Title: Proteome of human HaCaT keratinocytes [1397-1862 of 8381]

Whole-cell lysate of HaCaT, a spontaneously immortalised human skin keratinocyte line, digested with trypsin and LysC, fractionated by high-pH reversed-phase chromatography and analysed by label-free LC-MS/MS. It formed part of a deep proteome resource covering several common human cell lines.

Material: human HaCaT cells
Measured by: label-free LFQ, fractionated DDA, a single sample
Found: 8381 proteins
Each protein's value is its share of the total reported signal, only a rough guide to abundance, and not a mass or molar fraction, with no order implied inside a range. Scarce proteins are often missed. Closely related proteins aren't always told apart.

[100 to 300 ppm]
A0A096LPI6
ABHD10 (Palmitoyl-protein thioesterase ABHD10, mitochondrial)
ACOT9 (Acyl-coenzyme A thioesterase 9, mitochondrial)
ACP1 (Low molecular weight phosphotyrosine protein phosphatase)
ACTL6A (Actin-like protein 6A)
ADNP (Activity-dependent neuroprotector homeobox protein)
ADSL (Adenylosuccinate lyase)
AK3 (GTP:AMP phosphotransferase AK3, mitochondrial)
ALCAM (CD166 antigen)
ALDH4A1 (Delta-1-pyrroline-5-carboxylate dehydrogenase, mitochondrial)
AP2M1 (AP-2 complex subunit mu)
AQR (RNA helicase aquarius)
ARFGAP2 (ADP-ribosylation factor GTPase-activating protein 2)
ATP5MG (ATP synthase F(0) complex subunit g, mitochondrial)
B4DL07 (ATP-binding cassette sub-family D member 3)
BMS1 (Ribosome biogenesis protein BMS1 homolog)
BPNT1 (3'(2'),5'-bisphosphate nucleotidase 1)
BTF3L4 (Transcription factor BTF3 homolog 4)
CASK (Peripheral plasma membrane protein CASK)
CDK12 (Cyclin-dependent kinase 12)
CELF1 (CUGBP Elav-like family member 1)
CENTG1
CLNS1A (Methylosome subunit pICln)
CLTA (Clathrin light chain A)
CPNE1 (Copine-1)
CPT2 (Carnitine O-palmitoyltransferase 2, mitochondrial)
CSNK2A2 (Casein kinase II subunit alpha')
CSTF1 (Cleavage stimulation factor subunit 1)
CUL2 (Cullin-2)
DAD1 (Dolichyl-diphosphooligosaccharide--protein glycosyltransferase subunit DAD1)
DDAH1 (N(G),N(G)-dimethylarginine dimethylaminohydrolase 1)
DDB2 (DNA damage-binding protein 2)
DDX39A (ATP-dependent RNA helicase DDX39A)
DDX47 (Probable ATP-dependent RNA helicase DDX47)
DHX30 (ATP-dependent RNA helicase DHX30)
DIDO1 (Death-inducer obliterator 1)
DNAAF5 (Dynein axonemal assembly factor 5)
DSC3 (Desmocollin-3)
DYNC1LI1 (Cytoplasmic dynein 1 light intermediate chain 1)
EEF1E1 (Eukaryotic translation elongation factor 1 epsilon-1)
EIF2AK2 (Interferon-induced, double-stranded RNA-activated protein kinase)
ELAC2 (Zinc phosphodiesterase ELAC protein 2)
EML2 (Echinoderm microtubule-associated protein-like 2)
ENAH (Protein enabled homolog)
ENSA (Alpha-endosulfine)
EPCAM (Epithelial cell adhesion molecule)
EPHX1 (Epoxide hydrolase 1)
ERLIN2 (Erlin-2)
FANCI (Fanconi anemia group I protein)
FLOT1 (Flotillin-1)
GALNT2 (Polypeptide N-acetylgalactosaminyltransferase 2)
GDI1 (Rab GDP dissociation inhibitor alpha)
GLG1 (Golgi apparatus protein 1)
GNL1 (Guanine nucleotide-binding protein-like 1)
GNL2 (Nucleolar GTP-binding protein 2)
GNL3 (Guanine nucleotide-binding protein-like 3)
GOLGA2 (Golgin subfamily A member 2)
GOLGA4 (Golgin subfamily A member 4)
GTF2F1 (General transcription factor IIF subunit 1)
GTF3C1 (General transcription factor 3C polypeptide 1)
H0YC42 (Tumor protein D52)
HADH (Hydroxyacyl-coenzyme A dehydrogenase, mitochondrial)
HMBS (Porphobilinogen deaminase)
HTATSF1 (17S U2 SnRNP complex component HTATSF1)
ILK (Scaffold protein ILK)
KDM1A (Lysine-specific histone demethylase 1A)
KIF4A (Chromosome-associated kinesin KIF4A)
KRT2 (Keratin, type II cytoskeletal 2 epidermal)
LAMB3 (Laminin subunit beta-3)
LBR (Delta(14)-sterol reductase LBR)
LMO7 (LIM domain 7)
LPP (Lipoma-preferred partner)
LYAR (Cell growth-regulating nucleolar protein)
LYPLA1 (Acyl-protein thioesterase 1)
MACROH2A2 (Core histone macro-H2A.2)
MAP2K1 (Dual specificity mitogen-activated protein kinase kinase 1)
MAVS (Mitochondrial antiviral-signaling protein)
MBOAT7 (Membrane-bound acylglycerophosphatidylinositol O-acyltransferase MBOAT7)
MIA3 (Transport and Golgi organization protein 1 homolog)
MLEC (Malectin)
MOV10 (Helicase MOV-10)
MPP7 (MAGUK p55 subfamily member 7)
MRPL13 (Large ribosomal subunit protein uL13m)
MSH2 (DNA mismatch repair protein Msh2)
MYCBP (c-Myc-binding protein)
NCAPH (Condensin complex subunit 2)
NCLN (BOS complex subunit NCLN)
NDUFB10 (NADH dehydrogenase [ubiquinone] 1 beta subcomplex subunit 10)
NDUFS3 (NADH dehydrogenase [ubiquinone] iron-sulfur protein 3, mitochondrial)
NDUFV1 (NADH dehydrogenase [ubiquinone] flavoprotein 1, mitochondrial)
NIFK (MKI67 FHA domain-interacting nucleolar phosphoprotein)
NIPSNAP1 (Protein NipSnap homolog 1)
NOB1 (RNA-binding protein NOB1)
NPLOC4 (Nuclear protein localization protein 4 homolog)
NPTN (Neuroplastin)
NUP88 (Nuclear pore complex protein Nup88)
NUTF2 (Nuclear transport factor 2)
OGFR (OGFR protein)
OXSR1 (Serine/threonine-protein kinase OSR1)
P4HA1 (Prolyl 4-hydroxylase subunit alpha-1)
PCM1 (PCM1 protein)
PCNP (PEST proteolytic signal-containing nuclear protein)
PCYOX1 (Prenylcysteine oxidase 1)
PDHB (Pyruvate dehydrogenase E1 component subunit beta, mitochondrial)
PDXDC1 (Pyridoxal-dependent decarboxylase domain-containing protein 1)
PEA15 (Astrocytic phosphoprotein PEA-15)
PFDN6 (Prefoldin subunit 6)
PGM3 (Phosphoacetylglucosamine mutase)
PHF5A (PHD finger-like domain-containing protein 5A)
PITPNA (Phosphatidylinositol transfer protein alpha isoform)
PLOD1 (Procollagen-lysine,2-oxoglutarate 5-dioxygenase 1)
PLXNA2 (Plexin-A2)
POP1 (Ribonucleases P/MRP protein subunit POP1)
PPIF (Peptidyl-prolyl cis-trans isomerase F, mitochondrial)
PPP5C (Serine/threonine-protein phosphatase 5)
PRKAR1A (cAMP-dependent protein kinase type I-alpha regulatory subunit)
PRPF3 (U4/U6 small nuclear ribonucleoprotein Prp3)
PRXL2A (Peroxiredoxin-like 2A)
PSMD14 (26S proteasome non-ATPase regulatory subunit 14)
PSPC1 (Paraspeckle component 1)
PTGES2 (Prostaglandin E synthase 2)
PTGFRN (Prostaglandin F2 receptor negative regulator)
RAB3GAP1 (Rab3 GTPase-activating protein catalytic subunit)
RABGAP1 (Rab GTPase-activating protein 1)
RBM10 (RNA-binding protein 10)
RFC5 (Replication factor C subunit 5)
RIF1 (Telomere-associated protein RIF1)
RMDN1 (Regulator of microtubule dynamics protein 1)
RNF20 (E3 ubiquitin-protein ligase BRE1A)
RO60 (RNA-binding protein RO60)
RTF1 (RNA polymerase-associated protein RTF1 homolog)
S100A4 (Protein S100-A4)
SBDS (Ribosome maturation protein SBDS)
SEC23A (Protein transport protein Sec23A)
SEC23B (Protein transport protein Sec23B)
SGTA (Small glutamine-rich tetratricopeptide repeat-containing protein alpha)
SKIC8 (Superkiller complex protein 8)
SLC25A22 (Mitochondrial glutamate carrier 1)
SLC27A2 (Long-chain fatty acid transport protein 2)
SLFN5 (Schlafen family member 5)
SMARCC1 (SWI/SNF complex subunit SMARCC1)
SNCG (Gamma-synuclein)
SNRPA (U1 small nuclear ribonucleoprotein A)
SNRPD1 (Small nuclear ribonucleoprotein Sm D1)
SNW1 (SNW domain-containing protein 1)
SNX3 (Sorting nexin-3)
STOML2 (Stomatin-like protein 2, mitochondrial)
STXBP2 (Syntaxin-binding protein 2)
SUMO1 (Small ubiquitin-related modifier 1)
SUPT5H (Transcription elongation factor SPT5)
SYAP1 (Synapse-associated protein 1)
TACC2 (Transforming acidic coiled-coil containing protein 2)
TFAM (Transcription factor A, mitochondrial)
TFG (Protein TFG)
THOC3 (THO complex subunit 3)
TIAL1 (Nucleolysin TIAR)
TKFC (Triokinase/FMN cyclase)
TM9SF1 (Transmembrane 9 superfamily member 1)
TM9SF3 (Transmembrane 9 superfamily member 3)
TNPO3 (Transportin-3)
TOM1L2 (TOM1-like protein 2)
TOR1AIP2 (Torsin-1A-interacting protein 2)
TSFM (Elongation factor Ts, mitochondrial)
TUBA1C (Tubulin alpha-1C chain)
TXNDC12 (Thioredoxin domain-containing protein 12)
UAP1 (UDP-N-acetylhexosamine pyrophosphorylase)
UBE2C (Ubiquitin-conjugating enzyme E2 C)
USP15 (Ubiquitin carboxyl-terminal hydrolase 15)
UTP14A (U3 small nucleolar RNA-associated protein 14 homolog A)
WDR36 (WD repeat-containing protein 36)
WDR43 (WD repeat-containing protein 43)
WDR5 (WD repeat-containing protein 5)
WDR77 (Methylosome protein WDR77)
XPO7 (Exportin-7)
XPOT (Exportin-T)
ZC3H15 (Zinc finger CCCH domain-containing protein 15)
ZFR (Zinc finger RNA-binding protein)
ZMPSTE24 (CAAX prenyl protease 1 homolog)

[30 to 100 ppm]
AASDHPPT (L-aminoadipate-semialdehyde dehydrogenase-phosphopantetheinyl transferase)
ABCF3 (ATP-binding cassette sub-family F member 3)
ABI1 (Abl interactor 1)
ACBD3 (Golgi resident protein GCP60)
ACSL4 (Long-chain-fatty-acid--CoA ligase 4)
ADAM10 (Disintegrin and metalloproteinase domain-containing protein 10)
AFG3L2 (Mitochondrial inner membrane m-AAA protease component AFG3L2)
ALDH3A1 (Aldehyde dehydrogenase, dimeric NADP-preferring)
ANKHD1 (Ankyrin repeat and KH domain-containing protein 1)
ANO1 (Anoctamin-1)
AP1M1 (AP-1 complex subunit mu-1)
AP1M2 (AP-1 complex subunit mu-2)
ARF5 (ADP-ribosylation factor 5)
ARF6 (ADP-ribosylation factor 6)
ARPC4 (Actin-related protein 2/3 complex subunit 4)
ATL2 (Atlastin-2)
ATP5ME (ATP synthase F(0) complex subunit e, mitochondrial)
ATP5PF (ATP synthase peripheral stalk subunit F6, mitochondrial)
BAZ1A (Bromodomain adjacent to zinc finger domain protein 1A)
BCAM (Basal cell adhesion molecule)
BCCIP (BRCA2 and CDKN1A-interacting protein)
BCL2L13 (Bcl-2-like protein 13)
BRD4 (Bromodomain-containing protein 4)
CARM1 (Histone-arginine methyltransferase CARM1)
CBFB
CC2D1A (Coiled-coil and C2 domain-containing protein 1A)
CCDC50 (Coiled-coil domain-containing protein 50)
CD109 (CD109 antigen)
CD151 (CD151 antigen)
CD2AP (CD2-associated protein)
CDC73 (Parafibromin)
CDH1 (Cadherin-1)
CDK11A (Cyclin-dependent kinase 11A)
CENPF (Centromere protein F)
CEP170B (Centrosomal protein of 170 kDa protein B)
CHP1 (Calcineurin B homologous protein 1)
COASY (Bifunctional coenzyme A synthase)
COPS5 (COP9 signalosome complex subunit 5)
COPZ1 (Coatomer subunit zeta-1)
CPSF1 (Cleavage and polyadenylation specificity factor subunit 1)
CPSF2 (Cleavage and polyadenylation specificity factor subunit 2)
CPSF3 (Cleavage and polyadenylation specificity factor subunit 3)
CPSF7 (Cleavage and polyadenylation specificity factor subunit 7)
CRABP2 (Cellular retinoic acid-binding protein 2)
CRK (Adapter molecule crk)
CSK (Tyrosine-protein kinase CSK)
CSTF2 (Cleavage stimulation factor subunit 2)
CTBP1 (C-terminal-binding protein 1)
CTDP1 (RNA polymerase II subunit A C-terminal domain phosphatase)
CTNNBL1 (Beta-catenin-like protein 1)
CTSC (Dipeptidyl peptidase 1)
CTSH (Pro-cathepsin H)
CUL3 (Cullin-3)
CUL4A (Cullin-4A)
CYC1 (Cytochrome c1, heme protein, mitochondrial)
D7PBN3 (Epithelial splicing regulatory protein 1)
DCPS (m7GpppX diphosphatase)
DCXR (L-xylulose reductase)
DFFA (DNA fragmentation factor subunit alpha)
DHCR24 (Delta(24)-sterol reductase)
DHFR (Dihydrofolate reductase)
DHX29 (ATP-dependent RNA helicase DHX29)
DHX36 (ATP-dependent DNA/RNA helicase DHX36)
DHX38 (Pre-mRNA-splicing factor ATP-dependent RNA helicase PRP16)
DNAJC13 (DnaJ homolog subfamily C member 13)
DOCK7 (Dedicator of cytokinesis protein 7)
DPM1 (Dolichol-phosphate mannosyltransferase subunit 1)
DPP9 (Dipeptidyl peptidase 9)
DPYSL3 (Dihydropyrimidinase-related protein 3)
DST (Dystonin)
EBP (3-beta-hydroxysteroid-Delta(8),Delta(7)-isomerase)
ECH1 (Delta(3,5)-Delta(2,4)-dienoyl-CoA isomerase, mitochondrial)
EFL1 (Elongation factor-like GTPase 1)
EHBP1L1 (EH domain-binding protein 1-like protein 1)
EIF1AX (Eukaryotic translation initiation factor 1A, X-chromosomal)
ERAP1 (Endoplasmic reticulum aminopeptidase 1)
ESYT2 (Extended synaptotagmin-2)
ETHE1 (Persulfide dioxygenase ETHE1, mitochondrial)
FAHD1 (Oxaloacetate tautomerase FAHD1, mitochondrial)
FAM3C (Protein FAM3C)
FBLIM1 (Filamin-binding LIM protein 1)
FHL2 (Four and a half LIM domains protein 2)
FILIP1L (Filamin A-interacting protein 1-like)
FKBP15 (FK506-binding protein 15)
FLOT2 (Flotillin-2)
FMR1 (Fragile X messenger ribonucleoprotein 1)
GCLC (Glutamate--cysteine ligase catalytic subunit)
GFUS (GDP-L-fucose synthase)
GIGYF2 (GRB10-interacting GYF protein 2)
GNB1 (Guanine nucleotide-binding protein G(I)/G(S)/G(T) subunit beta-1)
GOLIM4 (Golgi integral membrane protein 4)
GOPC (Golgi-associated PDZ and coiled-coil motif-containing protein)
GPS1 (COP9 signalosome complex subunit 1)
GRSF1 (G-rich sequence factor 1)
GRWD1 (Glutamate-rich WD repeat-containing protein 1)
H1-4 (Histone H1.4)
HACD3 (Very-long-chain (3R)-3-hydroxyacyl-CoA dehydratase 3)
HBS1L (HBS1-like protein)
HDAC2 (Histone deacetylase 2)
HDHD5 (Haloacid dehalogenase-like hydrolase domain-containing 5)
HEBP1 (Heme-binding protein 1)
HELLS (Lymphoid-specific helicase)
HEXB (Beta-hexosaminidase subunit beta)
HGS (Hepatocyte growth factor-regulated tyrosine kinase substrate)
HIP1R (Huntingtin-interacting protein 1-related protein)
HMGN1 (Non-histone chromosomal protein HMG-14)
HMOX2 (Heme oxygenase 2)
HNRNPH2 (Heterogeneous nuclear ribonucleoprotein H2)
IDH2 (Isocitrate dehydrogenase [NADP], mitochondrial)
IDH3G (Isocitrate dehydrogenase [NAD] subunit gamma, mitochondrial)
IGF2R (Cation-independent mannose-6-phosphate receptor)
IK (Protein Red)
IMPDH1 (Inosine-5'-monophosphate dehydrogenase 1)
INPP4B (Inositol polyphosphate 4-phosphatase type II)
KATNAL2 (Katanin p60 ATPase-containing subunit A-like 2)
KIAA1671 (Uncharacterized protein KIAA1671)
KIF2A (Kinesin-like protein KIF2A)
KRT16 (Keratin, type I cytoskeletal 16)
LACTB2 (Endoribonuclease LACTB2)
LAMC1 (Laminin subunit gamma-1)
LAS1L (Ribosomal biogenesis protein LAS1L)
LGALS3BP (Galectin-3-binding protein)
LSG1 (Large subunit GTPase 1 homolog)
LSS (Lanosterol synthase)
LUZP1 (Leucine zipper protein 1)
LYPLA2 (Acyl-protein thioesterase 2)
M6PR (Cation-dependent mannose-6-phosphate receptor)
MAP7 (Ensconsin)
MARK2 (Serine/threonine-protein kinase MARK2)
MBNL1 (Muscleblind-like protein 1)
MCCC2 (Methylcrotonoyl-CoA carboxylase beta chain, mitochondrial)
MDC1 (Mediator of DNA damage checkpoint protein 1)
ME1 (NADP-dependent malic enzyme)
MPI (Mannose-6-phosphate isomerase)
MRI1 (Methylthioribose-1-phosphate isomerase)
MRPL46 (Large ribosomal subunit protein mL46)
MRPS23 (Small ribosomal subunit protein mS23)
MRPS27 (Small ribosomal subunit protein mS27)
MRPS7 (Small ribosomal subunit protein uS7m)
MRPS9 (Small ribosomal subunit protein uS9m)
MTOR (Serine/threonine-protein kinase mTOR)
MYDGF (Myeloid-derived growth factor)
MYH10 (Myosin-10)
NAE1 (NEDD8-activating enzyme E1 regulatory subunit)
NCAPG (Condensin complex subunit 3)
NDRG3 (Protein NDRG3)
NDUFA10 (NADH dehydrogenase [ubiquinone] 1 alpha subcomplex subunit 10, mitochondrial)
NDUFA5 (NADH dehydrogenase [ubiquinone] 1 alpha subcomplex subunit 5)
NDUFA8 (NADH dehydrogenase [ubiquinone] 1 alpha subcomplex subunit 8)
NDUFAB1 (Acyl carrier protein, mitochondrial)
NLN (Neurolysin, mitochondrial)
NOC2L (Nucleolar complex protein 2 homolog)
NOC3L (Nucleolar complex protein 3 homolog)
NOP14 (Nucleolar protein 14)
NOSIP (Nitric oxide synthase-interacting protein)
NSDHL (Sterol-4-alpha-carboxylate 3-dehydrogenase, decarboxylating)
NUCB2 (Nucleobindin-2)
NUP43 (Nucleoporin Nup43)
NUP54 (Nucleoporin p54)
NUP62 (Nuclear pore glycoprotein p62)
NUP85 (Nuclear pore complex protein Nup85)
OCIAD2 (OCIA domain-containing protein 2)
OGFOD1 (Prolyl 3-hydroxylase OGFOD1)
OK/KNS-cl.6 (Ribosomal protein S2)
PAPSS1 (Bifunctional 3'-phosphoadenosine 5'-phosphosulfate synthase 1)
PARN (Poly(A)-specific ribonuclease PARN)
PARP4 (Protein mono-ADP-ribosyltransferase PARP4)
PCBD1 (Pterin-4-alpha-carbinolamine dehydratase)
PDCD5 (Programmed cell death protein 5)
PDCD6 (Programmed cell death protein 6)
PFDN2 (Prefoldin subunit 2)
PFDN5 (Prefoldin subunit 5)
PGRMC2 (Membrane-associated progesterone receptor component 2)
PICALM (Phosphatidylinositol-binding clathrin assembly protein)
PKN2 (Serine/threonine-protein kinase N2)
PLAA (Phospholipase A-2-activating protein)
PLPBP (Pyridoxal phosphate homeostasis protein)
PMM2 (Phosphomannomutase 2)
POFUT1 (GDP-fucose protein O-fucosyltransferase 1)
POLD1 (DNA polymerase delta catalytic subunit)
POLD2 (DNA polymerase delta subunit 2)
POLDIP2 (Polymerase delta-interacting protein 2)
POLDIP3 (Polymerase delta-interacting protein 3)
POR (NADPH--cytochrome P450 reductase)
PPID (Peptidyl-prolyl cis-trans isomerase D)
PPIL1 (Peptidyl-prolyl cis-trans isomerase-like 1)
PPP2R5D (Serine/threonine-protein phosphatase 2A 56 kDa regulatory subunit delta isoform)
PPP3CA (Protein phosphatase 3 catalytic subunit alpha)
PRKAR2A (cAMP-dependent protein kinase type II-alpha regulatory subunit)
PRNP (Major prion protein)
PRPS1 (Ribose-phosphate pyrophosphokinase 1)
PRRC2A (Protein PRRC2A)
PSMD10 (26S proteasome non-ATPase regulatory subunit 10)
PSMF1 (Proteasome inhibitor PI31 subunit)
PSPH (Phosphoserine phosphatase)
PTPA (Serine/threonine-protein phosphatase 2A activator)
PUM1 (Pumilio homolog 1)
PUS7 (Pseudouridylate synthase 7 homolog)
RAB18 (Ras-related protein Rab-18)
RAB1A (Ras-related protein Rab-1A)
RAB21 (Ras-related protein Rab-21)
RAB35 (Ras-related protein Rab-35)
RAB3GAP2 (Rab3 GTPase-activating protein non-catalytic subunit)
RABL6 (Rab-like protein 6)
RAD21 (Double-strand-break repair protein rad21 homolog)
RAP1GDS1 (Rap1 GTPase-GDP dissociation stimulator 1)
RAVER1 (Ribonucleoprotein PTB-binding 1)
RBM27 (RNA-binding protein 27)
RFC4 (Replication factor C subunit 4)
RIC8A (Chaperone Ric-8A)
RMDN3 (Regulator of microtubule dynamics protein 3)
RNF40 (E3 ubiquitin-protein ligase BRE1B)
RNPEPL1 (Aminopeptidase RNPEPL1)
RNPS1 (RNA-binding protein with serine-rich domain 1)
ROCK2 (Rho-associated protein kinase 2)
RPA1 (Replication protein A 70 kDa DNA-binding subunit)
RPA2 (Replication protein A 32 kDa subunit)
RPAP3 (RNA polymerase II-associated protein 3)
RPF2 (Ribosome production factor 2 homolog)
RPL37A (Large ribosomal subunit protein eL43)
RPL7L1 (Ribosomal protein uL30-like)
RPRD1B (Regulation of nuclear pre-mRNA domain-containing protein 1B)
RPS10 (Small ribosomal subunit protein eS10)
RRAS2 (Ras-related protein R-Ras2)
RRM2 (Ribonucleoside-diphosphate reductase subunit M2)
RRP1B (Ribosomal RNA processing protein 1 homolog B)
RRP9 (U3 small nucleolar RNA-interacting protein 2)
RTN3 (Reticulon-3)
SCD (Stearoyl-CoA desaturase)
SCO1 (Protein SCO1 homolog, mitochondrial)
SCRIB (Protein scribble homolog)
SDF4 (45 kDa calcium-binding protein)
SEC23IP (SEC23-interacting protein)
SEPTIN10 (Septin-10)
SEPTIN8 (Septin-8)
SERPINB8 (Serpin B8)
SETX (Probable helicase senataxin)
SHTN1 (Shootin-1)
SIN3A (Paired amphipathic helix protein Sin3a)
SLC16A1 (Monocarboxylate transporter 1)
SLC25A6 (ADP/ATP translocase 3)
SMCHD1 (Structural maintenance of chromosomes flexible hinge domain-containing protein 1)
SNX12 (Sorting nexin-12)
SNX5 (Sorting nexin-5)
SNX6 (Sorting nexin-6)
SPTBN2 (Spectrin beta chain, non-erythrocytic 2)
SRP72 (Signal recognition particle subunit SRP72)
SRSF5 (Serine/arginine-rich splicing factor 5)
SUMF2 (Inactive C-alpha-formylglycine-generating enzyme 2)
SURF6 (Surfeit locus protein 6)
TCEA1 (Transcription elongation factor A protein 1)
TEX10 (Testis-expressed protein 10)
THOC2 (THO complex subunit 2)
TIMM13 (Mitochondrial import inner membrane translocase subunit Tim13)
TM9SF4 (Transmembrane 9 superfamily member 4)
TMED4 (Transmembrane emp24 domain-containing protein 4)
TMEM214 (Transmembrane protein 214)
TMEM33 (Transmembrane protein 33)
TNS3 (Tensin-3)
TOMM22 (Mitochondrial import receptor subunit TOM22 homolog)
TPP1 (Tripeptidyl-peptidase 1)
TRIP11 (Thyroid receptor-interacting protein 11)
TRIP12 (E3 ubiquitin-protein ligase TRIP12)
TRIP13 (Pachytene checkpoint protein 2 homolog)
TRMT112 (Multifunctional methyltransferase subunit TRM112-like protein)
TUBA1A (Tubulin alpha-1A chain)
TXNDC9 (Thioredoxin domain-containing protein 9)
TYMP (Thymidine phosphorylase)
UBE2T (Ubiquitin-conjugating enzyme E2 T)
UBQLN4 (Ubiquilin-4)
UPP1 (Uridine phosphorylase 1)
UQCRQ (Cytochrome b-c1 complex subunit 8)
UTP15 (U3 small nucleolar RNA-associated protein 15 homolog)
VAMP3 (Vesicle-associated membrane protein 3)
VAV2 (Guanine nucleotide exchange factor VAV2)
VBP1 (Prefoldin subunit 3)
VRK1 (Serine/threonine-protein kinase VRK1)
VTA1 (Vacuolar protein sorting-associated protein VTA1 homolog)
WBP11 (WW domain-binding protein 11)
WDR3 (WD repeat-containing protein 3)
WDR74 (WD repeat-containing protein 74)
XAB2 (Pre-mRNA-splicing factor SYF1)
YTHDF3 (YTH domain-containing family protein 3)
ZC3H14 (Zinc finger CCCH domain-containing protein 14)
ZC3H18 (Zinc finger CCCH domain-containing protein 18)
ZNF638 (Zinc finger protein 638)
ZPR1 (Zinc finger protein ZPR1)
ZW10 (Centromere/kinetochore protein zw10 homolog)